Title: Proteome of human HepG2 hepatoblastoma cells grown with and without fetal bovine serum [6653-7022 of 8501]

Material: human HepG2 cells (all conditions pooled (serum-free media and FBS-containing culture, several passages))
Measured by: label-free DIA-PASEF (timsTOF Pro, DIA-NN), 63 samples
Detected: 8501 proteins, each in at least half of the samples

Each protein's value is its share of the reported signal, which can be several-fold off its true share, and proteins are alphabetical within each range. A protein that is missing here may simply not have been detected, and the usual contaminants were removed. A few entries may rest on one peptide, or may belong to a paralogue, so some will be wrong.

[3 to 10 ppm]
ATP-binding cassette sub-family C member 3 (ABCC3) [O15438]
Acetyl-CoA carboxylase 2 (ACACB) [O00763]
Acyl-CoA-binding domain-containing protein 4 (ACBD4) [Q8NC06]
Activin receptor type-2A (ACVR2A) [P27037]
Arf-GAP with dual PH domain-containing protein 1 (ADAP1) [O75689]
Double-stranded RNA-specific editase 1 (ADARB1) [P78563]
N(4)-(beta-N-acetylglucosaminyl)-L-asparaginase (AGA) [P20933]
Arf-GAP with GTPase, ANK repeat and PH domain-containing protein 3 (AGAP3) [Q96P47]
Cytosolic carboxypeptidase 1 (AGTPBP1) [Q9UPW5]
A-kinase anchor protein 10, mitochondrial (AKAP10) [O43572]
A-kinase anchor protein 7 isoform gamma (AKAP7) [Q9P0M2]
Aldehyde dehydrogenase family 3 member B1 (ALDH3B1) [P43353]
Nucleic acid dioxygenase ALKBH1 (ALKBH1) [Q13686]
Alpha-ketoglutarate-dependent dioxygenase alkB homolog 4 (ALKBH4) [Q9NXW9]
Archaemetzincin-2 (AMZ2) [Q86W34]
Ankyrin repeat domain-containing protein 39 (ANKRD39) [Q53RE8]
Annexin A9 (ANXA9) [O76027]
AP-3 complex subunit sigma-2 (AP3S2) [P59780]
AP-5 complex subunit sigma-1 (AP5S1) [Q9NUS5]
Rho GTPase-activating protein 29 (ARHGAP29) [Q52LW3]
Rho guanine nucleotide exchange factor 17 (ARHGEF17) [Q96PE2]
Armadillo repeat-containing X-linked protein 5 (ARMCX5) [Q6P1M9]
Arf-GAP with SH3 domain, ANK repeat and PH domain-containing protein 2 (ASAP2) [O43150]
Single-strand DNA endonuclease ASTE1 (ASTE1) [Q2TB18]
Autophagy-related protein 13 (ATG13) [O75143]
ATR-interacting protein (ATRIP) [Q8WXE1]
Ataxin-1-like (ATXN1L) [P0C7T5]
Axin-1 (AXIN1) [O15169]
Beta-1,4-galactosyltransferase 3 (B4GALT3) [O60512]
Brain acid soluble protein 1 (BASP1) [P80723]
Bcl-2-like protein 12 (BCL2L12) [Q9HB09]
B-cell CLL/lymphoma 7 protein family member B (BCL7B) [Q9BQE9]
Baculoviral IAP repeat-containing protein 5 (BIRC5) [O15392]
Bridge-like lipid transfer protein family member 1 (BLTP1) [Q2LD37]
Biorientation of chromosomes in cell division protein 1 (BOD1) [Q96IK1]
BLOC-1-related complex subunit 7 (BORCS7) [Q96B45]
BLOC-1-related complex subunit 8 (BORCS8) [Q96FH0]
Uncharacterized protein C1orf50 (C1orf50) [Q9BV19]
Complement C1r subcomponent-like protein (C1RL) [Q9NZP8]
CDK5 and ABL1 enzyme substrate 1 (CABLES1) [Q8TDN4]
Calcium/calmodulin-dependent protein kinase kinase 2 (CAMKK2) [Q96RR4]
Calmodulin-regulated spectrin-associated protein 1 (CAMSAP1) [Q5T5Y3]
Cerebral cavernous malformations 2 protein (CCM2) [Q9BSQ5]
CCN family member 1 (CCN1) [O00622]
Cyclin-C (CCNC) [P24863]
G1/S-specific cyclin-E1 (CCNE1) [P24864]
Cyclin-T1 (CCNT1) [O60563]
Hsp90 co-chaperone Cdc37-like 1 (CDC37L1) [Q7L3B6]
Cyclin-dependent kinase inhibitor 1 (CDKN1A) [P38936]
Centromere protein U (CENPU) [Q71F23]
Centrosome-associated protein CEP250 (CEP250) [Q9BV73]
Centrosomal protein of 44 kDa (CEP44) [Q9C0F1]
Chondroadherin-like protein (CHADL) [Q6NUI6]
Coiled-coil-helix-coiled-coil-helix domain-containing protein 7 (CHCHD7) [Q9BUK0]
Serine/threonine-protein kinase Chk1 (CHEK1) [O14757]
Chondroitin sulfate glucuronyltransferase (CHPF2) [Q9P2E5]
C-Maf-inducing protein (CMIP) [Q8IY22]
Nuclear envelope phosphatase-regulatory subunit 1 (CNEP1R1) [Q8N9A8]
Connector enhancer of kinase suppressor of ras 3 (CNKSR3) [Q6P9H4]
Consortin (CNST) [Q6PJW8]
Cytochrome c oxidase assembly factor 4 homolog, mitochondrial (COA4) [Q9NYJ1]
Collagen alpha-5(IV) chain (COL4A5) [P29400]
Copine-2 (CPNE2) [Q96FN4]
Cyclic AMP-responsive element-binding protein 3-like protein 2 (CREB3L2) [Q70SY1]
Cornulin (CRNN) [Q9UBG3]
Gamma-crystallin B (CRYGB) [P07316]
Chondroitin sulfate N-acetylgalactosaminyltransferase 2 (CSGALNACT2) [Q8N6G5]
Casein kinase I isoform gamma-1 (CSNK1G1) [Q9HCP0]
Chondroitin sulfate proteoglycan 4 (CSPG4) [Q6UVK1]
Di-N-acetylchitobiase (CTBS) [Q01459]
CTD small phosphatase-like protein (CTDSPL) [O15194]
Cathepsin L2 (CTSV) [O60911]
CTTNBP2 N-terminal-like protein (CTTNBP2NL) [Q9P2B4]
Discoidin, CUB and LCCL domain-containing protein 2 (DCBLD2) [Q96PD2]
Differentially expressed in FDCP 6 homolog (DEF6) [Q9H4E7]
Differentially expressed in FDCP 8 homolog (DEF8) [Q6ZN54]
DENN domain-containing protein 2B (DENND2B) [P78524]
Polyprenol dehydrogenase (DHRSX) [Q8N5I4]
DIS3-like exonuclease 1 (DIS3L) [Q8TF46]
Dimethylglycine dehydrogenase, mitochondrial (DMGDH) [Q9UI17]
DnaJ homolog subfamily B member 2 (DNAJB2) [P25686]
Dynamin-binding protein (DNMBP) [Q6XZF7]
DNA (cytosine-5)-methyltransferase 3B (DNMT3B) [Q9UBC3]
Diphthamide biosynthesis protein 3 (DPH3) [Q96FX2]
D-aminoacyl-tRNA deacylase 2 (DTD2) [Q96FN9]
Dual specificity tyrosine-phosphorylation-regulated kinase 1A (DYRK1A) [Q13627]
Protein ecdysoneless homolog (ECD) [O95905]
Enoyl-CoA hydratase domain-containing protein 2, mitochondrial (ECHDC2) [Q86YB7]
DNA excision repair protein ERCC-8 (ERCC8) [Q13216]
ERO1-like protein beta (ERO1B) [Q86YB8]
Endogenous retrovirus group K3 member 1 (ERVK3-1) [B3KNS4]
Steroid hormone receptor ERR1 (ESRRA) [P11474]
Ethanolamine kinase 1 (ETNK1) [Q9HBU6]
Fanconi anemia core complex-associated protein 100 (FAAP100) [Q0VG06]
Protein FAM32A (FAM32A) [Q9Y421]
Fas-activated serine/threonine kinase (FASTK) [Q14296]
Fibulin-1 (FBLN1) [P23142]
F-BAR and double SH3 domains protein 1 (FCHSD1) [Q86WN1]
FHF complex subunit HOOK-interacting protein 1B (FHIP1B) [Q8N612]
FK506-binding protein-like (FKBPL) [Q9UIM3]
Fucose-1-phosphate guanylyltransferase (FPGT) [O14772]
Ferric-chelate reductase 1 (FRRS1) [Q6ZNA5]
GDP-fucose protein O-fucosyltransferase 4 (FUT11) [Q495W5]
Tyrosine-protein kinase Fyn (FYN) [P06241]
Fizzy-related protein homolog (FZR1) [Q9UM11]
Polypeptide N-acetylgalactosaminyltransferase 6 (GALNT6) [Q8NCL4]
N-acetyllactosaminide beta-1,6-N-acetylglucosaminyl-transferase (GCNT2) [Q8N0V5]
Glycerophosphodiester phosphodiesterase domain-containing protein 5 (GDPD5) [Q8WTR4]
Gem-associated protein 6 (GEMIN6) [Q8WXD5]
Guided entry of tail-anchored proteins factor 1 (GET1) [O00258]
Gametogenetin-binding protein 2 (GGNBP2) [Q9H3C7]
Glucocorticoid modulatory element-binding protein 1 (GMEB1) [Q9Y692]
N-acetylglucosamine-1-phosphotransferase subunit gamma (GNPTG) [Q9UJJ9]
EKC/KEOPS complex subunit GON7 (GON7) [Q9BXV9]
RAB6-interacting golgin (GORAB) [Q5T7V8]
GPN-loop GTPase 1 (GPN1) [Q9HCN4]
G protein-coupled receptor kinase 6 (GRK6) [P43250]
GSK3B-interacting protein (GSKIP) [Q9P0R6]
Glutathione S-transferase A4 (GSTA4) [O15217]
GTP-binding protein 2 (GTPBP2) [Q9BX10]
HAUS augmin-like complex subunit 4 (HAUS4) [Q9H6D7]
Methyltransferase HEMK2 (HEMK2) [Q9Y5N5]
Protein HEXIM2 (HEXIM2) [Q96MH2]
Heat shock-related 70 kDa protein 2 (HSPA2) [P54652]
Intermediate filament family orphan 2 (IFFO2) [Q5TF58]
Interferon gamma receptor 1 (IFNGR1) [P15260]
Intraflagellar transport protein 172 homolog (IFT172) [Q9UG01]
Interleukin-18 (IL18) [Q14116]
Protein ILRUN (ILRUN) [Q9H6K1]
Inositol polyphosphate 5-phosphatase K (INPP5K) [Q9BT40]
IQ calmodulin-binding motif-containing protein 1 (IQCB1) [Q15051]
Interleukin-1 receptor-associated kinase 4 (IRAK4) [Q9NWZ3]
Interferon regulatory factor 2 (IRF2) [P14316]
Inositol-tetrakisphosphate 1-kinase (ITPK1) [Q13572]
Inositol-trisphosphate 3-kinase C (ITPKC) [Q96DU7]
Kalirin (KALRN) [O60229]
Kazrin (KAZN) [Q674X7]
Kelch repeat and BTB domain-containing protein 2 (KBTBD2) [Q8IY47]
Kelch repeat and BTB domain-containing protein 4 (KBTBD4) [Q9NVX7]
BTB/POZ domain-containing protein KCTD14 (KCTD14) [Q9BQ13]
BTB/POZ domain-containing protein KCTD5 (KCTD5) [Q9NXV2]
ER lumen protein-retaining receptor 2 (KDELR2) [P33947]
Lysine-specific demethylase 5B (KDM5B) [Q9UGL1]
Kinesin-like protein KIF14 (KIF14) [Q15058]
Kinesin-like protein KIF20A (KIF20A) [O95235]
Krueppel-like factor 16 (KLF16) [Q9BXK1]
Kelch domain-containing protein 2 (KLHDC2) [Q9Y2U9]
Kelch domain-containing protein 4 (KLHDC4) [Q8TBB5]
Kelch-like protein 26 (KLHL26) [Q53HC5]
Kelch-like protein 7 (KLHL7) [Q8IXQ5]
Kelch-like protein 9 (KLHL9) [Q9P2J3]
Kynurenine--oxoglutarate transaminase 1 (KYAT1) [Q16773]
Lethal(3)malignant brain tumor-like protein 4 (L3MBTL4) [Q8NA19]
Xylosyl- and glucuronyltransferase LARGE1 (LARGE1) [O95461]
Lipid droplet assembly factor 1 (LDAF1) [Q96B96]
Leukocyte receptor cluster member 9 (LENG9) [Q96B70]
Leucine-rich repeat-containing G-protein coupled receptor 5 (LGR5) [O75473]
Lck-interacting transmembrane adapter 1 (LIME1) [Q9H400]
Protein lin-37 homolog (LIN37) [Q96GY3]
Protein lin-54 homolog (LIN54) [Q6MZP7]
Hepatic triacylglycerol lipase (LIPC) [P11150]
Limb region 1 protein homolog (LMBR1) [Q8WVP7]
Leucine-rich alpha-2-glycoprotein (LRG1) [P02750]
Leucine-rich repeats and immunoglobulin-like domains protein 1 (LRIG1) [Q96JA1]
Leucine-rich repeat-containing protein 14 (LRRC14) [Q15048]
LysM and putative peptidoglycan-binding domain-containing protein 1 (LYSMD1) [Q96S90]
Membrane-associated guanylate kinase, WW and PDZ domain-containing protein 3 (MAGI3) [Q5TCQ9]
Mitogen-activated protein kinase kinase kinase 1 (MAP3K1) [Q13233]
Mitogen-activated protein kinase kinase kinase 11 (MAP3K11) [Q16584]
Microtubule-associated protein tau (MAPT) [P10636]
Methyl-CpG-binding domain protein 4 (MBD4) [O95243]
Multiple coagulation factor deficiency protein 2 (MCFD2) [Q8NI22]
Mediator of RNA polymerase II transcription subunit 13-like (MED13L) [Q71F56]
MHC class I polypeptide-related sequence A (MICA) [Q29983]
Protein Mis18-alpha (MIS18A) [Q9NYP9]
E3 ubiquitin-protein ligase makorin-1 (MKRN1) [Q9UHC7]
Molybdenum cofactor biosynthesis protein 1 (MOCS1) [Q9NZB8]
Large ribosomal subunit protein mL54 (MRPL54) [Q6P161]
Myb/SANT-like DNA-binding domain-containing protein 2 (MSANTD2) [Q6P1R3]
Methionine-R-sulfoxide reductase B3 (MSRB3) [Q8IXL7]
Structure-specific endonuclease subunit MUS81 (MUS81) [Q96NY9]
NEDD4-binding protein 1 (N4BP1) [O75113]
N-alpha-acetyltransferase 80 (NAA80) [Q93015]
N-acetylglutamate synthase, mitochondrial (NAGS) [Q8N159]
Neurobeachin-like protein 2 (NBEAL2) [Q6ZNJ1]
Nuclear receptor coactivator 7 (NCOA7) [Q8NI08]
Bifunctional heparan sulfate N-deacetylase/N-sulfotransferase 1 (NDST1) [P52848]
Nebulette (NEBL) [O76041]
Nectin-1 (NECTIN1) [Q15223]
Serine/threonine-protein kinase Nek6 (NEK6) [Q9HC98]
Nuclear envelope integral membrane protein 1 (NEMP1) [O14524]
Nuclear factor 1 A-type (NFIA) [Q12857]
Nuclear factor 1 X-type (NFIX) [Q14938]
NF-kappa-B inhibitor alpha (NFKBIA) [P25963]
Magnesium transporter NIPA1 (NIPA1) [Q7RTP0]
Magnesium transporter NIPA2 (NIPA2) [Q8N8Q9]
Nucleoside diphosphate kinase, mitochondrial (NME4) [O00746]
Nitric oxide synthase 3 (NOS3) [P29474]
Nuclear pore complex-interacting protein family member B4 (NPIPB4) [C9JG80]
Nuclear receptor subfamily 6 group A member 1 (NR6A1) [Q15406]
Netrin-4 (NTN4) [Q9HB63]
Diphosphoinositol polyphosphate phosphohydrolase NUDT4B (NUDT4B) [A0A024RBG1]
Obscurin (OBSCN) [Q5VST9]
Platelet-activating factor acetylhydrolase 2, cytoplasmic (PAFAH2) [Q99487]
Serine/threonine-protein kinase PAK 1 (PAK1) [Q13153]
Pantothenate kinase 3 (PANK3) [Q9H999]
PAS domain-containing serine/threonine-protein kinase (PASK) [Q96RG2]
Protocadherin alpha-C2 (PCDHAC2) [Q9Y5I4]
All trans-polyprenyl-diphosphate synthase PDSS1 (PDSS1) [Q5T2R2]
Peroxisome assembly protein 12 (PEX12) [O00623]
ATP-dependent 6-phosphofructokinase, platelet type (PFKP) [Q01813]
Acyltransferase PGAP2 (PGAP2) [Q9UHJ9]
Post-GPI attachment to proteins factor 6 (PGAP6) [Q9HCN3]
Phosphatase and actin regulator 2 (PHACTR2) [O75167]
Phosphorylase b kinase regulatory subunit alpha, skeletal muscle isoform (PHKA1) [P46020]
PH domain leucine-rich repeat-containing protein phosphatase 1 (PHLPP1) [O60346]
5-phosphohydroxy-L-lysine phospho-lyase (PHYKPL) [Q8IUZ5]
E3 SUMO-protein ligase PIAS2 (PIAS2) [O75928]
Progesterone-induced-blocking factor 1 (PIBF1) [Q8WXW3]
Phosphatidylinositol N-acetylglucosaminyltransferase subunit A (PIGA) [P37287]
N-acetylglucosaminyl-phosphatidylinositol de-N-acetylase (PIGL) [Q9Y2B2]
GPI ethanolamine phosphate transferase 1 (PIGN) [O95427]
Phosphatidylinositol N-acetylglucosaminyltransferase subunit Q (PIGQ) [Q9BRB3]
GPI alpha-1,4-mannosyltransferase I, stabilizing subunit (PIGX) [Q8TBF5]
Phosphatidylinositol 4-phosphate 3-kinase C2 domain-containing subunit beta (PIK3C2B) [O00750]
Pleckstrin homology domain-containing family A member 2 (PLEKHA2) [Q9HB19]
Phospholipid scramblase 1 (PLSCR1) [O15162]
Plexin-D1 (PLXND1) [Q9Y4D7]
DNA-directed RNA polymerase I subunit RPA12 (POLR1H) [Q9P1U0]
E3 ubiquitin-protein ligase PPP1R11 (PPP1R11) [O60927]
RelA-associated inhibitor (PPP1R13L) [Q8WUF5]
Protein phosphatase 1 regulatory subunit 26 (PPP1R26) [Q5T8A7]
Protein phosphatase 1 regulatory subunit 37 (PPP1R37) [O75864]
Protein regulator of cytokinesis 1 (PRC1) [O43663]
Serine/threonine-protein kinase D3 (PRKD3) [O94806]
Protein arginine N-methyltransferase 2 (PRMT2) [P55345]
Proline-rich protein 12 (PRR12) [Q9ULL5]
Protogenin (PRTG) [Q2VWP7]
Gamma-secretase subunit PEN-2 (PSENEN) [Q9NZ42]
tRNA pseudouridine synthase-like 1 (PUSL1) [Q8N0Z8]
PWWP domain-containing protein 2A (PWWP2A) [Q96N64]
Pygopus homolog 2 (PYGO2) [Q9BRQ0]
Pyridine nucleotide-disulfide oxidoreductase domain-containing protein 1 (PYROXD1) [Q8WU10]
Rab-like protein 2A (RABL2A/RABL2B) [Q9UBK7]
Helicase ARIP4 (RAD54L2) [Q9Y4B4]
Cell cycle checkpoint control protein RAD9A (RAD9A) [Q99638]
Rap guanine nucleotide exchange factor 1 (RAPGEF1) [Q13905]
Rap guanine nucleotide exchange factor 2 (RAPGEF2) [Q9Y4G8]
Ras GTPase-activating protein 2 (RASA2) [Q15283]
Probable RNA-binding protein 18 (RBM18) [Q96H35]
Rabenosyn-5 (RBSN) [Q9H1K0]
RCC1 domain-containing protein 1 (RCCD1) [A6NED2]
DNA-binding protein REPIN1 (REPIN1) [Q9BWE0]
E3 ubiquitin-protein ligase rififylin (RFFL) [Q8WZ73]
Refilin-B (RFLNB) [Q8N5W9]
Ras and Rab interactor 1 (RIN1) [Q13671]
Ras and Rab interactor-like protein (RINL) [Q6ZS11]
Rho family-interacting cell polarization regulator 1 (RIPOR1) [Q6ZS17]
RNA ligase 1 (RLIG1) [Q8N999]
RecQ-mediated genome instability protein 2 (RMI2) [Q96E14]
Ribonuclease H1 (RNASEH1) [O60930]
E3 ubiquitin-protein ligase RNF123 (RNF123) [Q5XPI4]
E3 ubiquitin-protein ligase RNF128 (RNF128) [Q8TEB7]
E3 ubiquitin-protein ligase RNF138 (RNF138) [Q8WVD3]
E3 ubiquitin-protein ligase RNF167 (RNF167) [Q9H6Y7]
E3 ubiquitin-protein ligase RNF220 (RNF220) [Q5VTB9]
Ribitol-5-phosphate xylosyltransferase 1 (RXYLT1) [Q9Y2B1]
Sterile alpha motif domain-containing protein 1 (SAMD1) [Q6SPF0]
Protein Smaug homolog 1 (SAMD4A) [Q9UPU9]
Protein SCAI (SCAI) [Q8N9R8]
Polycomb protein SCMH1 (SCMH1) [Q96GD3]
Selenocysteine insertion sequence-binding protein 2-like (SECISBP2L) [Q93073]
Ethanolaminephosphotransferase 1 (SELENOI) [Q9C0D9]
Semaphorin-6B (SEMA6B) [Q9H3T3]
Sentrin-specific protease 1 (SENP1) [Q9P0U3]
Sentrin-specific protease 8 (SENP8) [Q96LD8]
Probable helicase senataxin (SETX) [Q7Z333]
SH2B adapter protein 1 (SH2B1) [Q9NRF2]
SH2 domain-containing adapter protein B (SHB) [Q15464]
Serine/threonine-protein kinase SIK2 (SIK2) [Q9H0K1]
Serine/threonine-protein kinase SIK3 (SIK3) [Q9Y2K2]
SUMO-interacting motif-containing protein 1 (SIMC1) [Q8NDZ2]
NAD-dependent protein deacetylase sirtuin-7 (SIRT7) [Q9NRC8]
Sodium/bile acid cotransporter 7 (SLC10A7) [Q0GE19]
Monocarboxylate transporter 10 (SLC16A10) [Q8TF71]
Monocarboxylate transporter 13 (SLC16A13) [Q7RTY0]
Thiamine transporter 2 (SLC19A3) [Q9BZV2]
Brain mitochondrial carrier protein 1 (SLC25A14) [O95258]
Solute carrier family 25 member 32 (SLC25A32) [Q9H2D1]
Proton myo-inositol cotransporter (SLC2A13) [Q96QE2]
Sodium-dependent phosphate transport protein 2A (SLC34A1) [Q06495]
Adenosine 3'-phospho 5'-phosphosulfate transporter 2 (SLC35B3) [Q9H1N7]
Sodium-coupled neutral amino acid transporter 4 (SLC38A4) [Q969I6]
Zinc transporter ZIP5 (SLC39A5) [Q6ZMH5]
Zinc transporter ZIP6 (SLC39A6) [Q13433]
Large neutral amino acids transporter small subunit 4 (SLC43A2) [Q8N370]
Sodium-dependent serotonin transporter (SLC6A4) [P31645]
Y+L amino acid transporter 2 (SLC7A6) [Q92536]
Mothers against decapentaplegic homolog 3 (SMAD3) [P84022]
Mothers against decapentaplegic homolog 5 (SMAD5) [Q99717]
Protein-lysine N-methyltransferase SMYD4 (SMYD4) [Q8IYR2]
SNF-related serine/threonine-protein kinase (SNRK) [Q9NRH2]
Sorting nexin-29 (SNX29) [Q8TEQ0]
Nuclear autoantigen Sp-100 (SP100) [P23497]
Sp110 nuclear body protein (SP110) [Q9HB58]
Spartin (SPART) [Q8N0X7]
Kinetochore protein Spc25 (SPC25) [Q9HBM1]
Calcium-responsive transactivator (SS18L1) [O75177]
STEAP1 protein (STEAP1) [Q9UHE8]
CST complex subunit STN1 (STN1) [Q9H668]
STAGA complex 65 subunit gamma (SUPT7L) [O94864]
Histone-lysine N-methyltransferase SUV39H2 (SUV39H2) [Q9H5I1]
Synaptotagmin-like protein 1 (SYTL1) [Q8IYJ3]
TATA box-binding protein-associated factor RNA polymerase I subunit B (TAF1B) [Q53T94]
Transcription initiation factor TFIID subunit 8 (TAF8) [Q7Z7C8]
Transmembrane anterior posterior transformation protein 1 homolog (TAPT1) [Q6NXT6]
F-box-like/WD repeat-containing protein TBL1X (TBL1X) [O60907]
G/T mismatch-specific thymine DNA glycosylase (TDG) [Q13569]
Tudor domain-containing protein 3 (TDRD3) [Q9H7E2]
Transcriptional enhancer factor TEF-1 (TEAD1) [P28347]
Transcription factor Dp-1 (TFDP1) [Q14186]
Transforming growth factor beta-1 proprotein (TGFB1) [P01137]
Tigger transposable element-derived protein 2 (TIGD2) [Q4W5G0]
Transmembrane protein 168 (TMEM168) [Q9H0V1]
Transmembrane protein 35B (TMEM35B) [Q8NCS4]
Transmembrane protein 62 (TMEM62) [Q0P6H9]
DGAT1/2-independent enzyme synthesizing storage lipids (TMEM68) [Q96MH6]
Trinucleotide repeat-containing gene 6A protein (TNRC6A) [Q8NDV7]
Protein-tyrosine sulfotransferase 2 (TPST2) [O60704]
E3 ubiquitin-protein ligase TRIM65 (TRIM65) [Q6PJ69]
tRNA methyltransferase 10 homolog A (TRMT10A) [Q8TBZ6]
Transient receptor potential cation channel subfamily M member 7 (TRPM7) [Q96QT4]
tRNA 2'-phosphotransferase 1 (TRPT1) [Q86TN4]
tRNA-splicing endonuclease subunit Sen2 (TSEN2) [Q8NCE0]
Tetraspanin-3 (TSPAN3) [O60637]
Tetraspanin-7 (TSPAN7) [P41732]
Thioredoxin domain-containing protein 16 (TXNDC16) [Q9P2K2]
Ubiquitin/ISG15-conjugating enzyme E2 L6 (UBE2L6) [O14933]
Ubiquitin-like protein 7 (UBL7) [Q96S82]
Protein unc-13 homolog B (UNC13B) [O14795]
Ubiquinol-cytochrome c reductase complex assembly factor 5 (UQCC5) [Q8WVI0]
Ubiquitin carboxyl-terminal hydrolase 30 (USP30) [Q70CQ3]
Ubiquitin carboxyl-terminal hydrolase 42 (USP42) [Q9H9J4]
Vacuolar protein sorting-associated protein 37B (VPS37B) [Q9H9H4]
WD repeat-containing protein 41 (WDR41) [Q9HAD4]
WD repeat domain phosphoinositide-interacting protein 4 (WDR45) [Q9Y484]
WAP, Kazal, immunoglobulin, Kunitz and NTR domain-containing protein 1 (WFIKKN1) [Q96NZ8]
Xaa-Pro aminopeptidase 2 (XPNPEP2) [O43895]
Zinc finger and BTB domain-containing protein 2 (ZBTB2) [Q8N680]
Zinc finger and BTB domain-containing protein 40 (ZBTB40) [Q9NUA8]
Zinc finger and BTB domain-containing protein 9 (ZBTB9) [Q96C00]
Zinc finger CCCH domain-containing protein 8 (ZC3H8) [Q8N5P1]
Zinc finger CCHC domain-containing protein 7 (ZCCHC7) [Q8N3Z6]
Palmitoyltransferase ZDHHC3 (ZDHHC3) [Q9NYG2]
Palmitoyltransferase ZDHHC7 (ZDHHC7) [Q9NXF8]
Zinc finger protein 64 (ZFP64) [Q9NTW7]
E3 ubiquitin-protein ligase ZFP91 (ZFP91) [Q96JP5]
Abscission/NoCut checkpoint regulator (ZFYVE19) [Q96K21]
Zinc fingers and homeoboxes protein 1 (ZHX1) [Q9UKY1]
Zinc finger MYM-type protein 1 (ZMYM1) [Q5SVZ6]
Zinc finger protein 106 (ZNF106) [Q9H2Y7]
Zinc finger protein 143 (ZNF143) [P52747]
Zinc finger protein 148 (ZNF148) [Q9UQR1]
Zinc finger protein 280D (ZNF280D) [Q6N043]
Zinc finger protein 281 (ZNF281) [Q9Y2X9]
Zinc finger protein 581 (ZNF581) [Q9P0T4]
Zinc finger HIT domain-containing protein 3 (ZNHIT3) [Q15649]
Box C/D snoRNA protein 1 (ZNHIT6) [Q9NWK9]
DNA annealing helicase and endonuclease ZRANB3 (ZRANB3) [Q5FWF4]
Zinc finger and SCAN domain-containing protein 26 (ZSCAN26) [Q16670]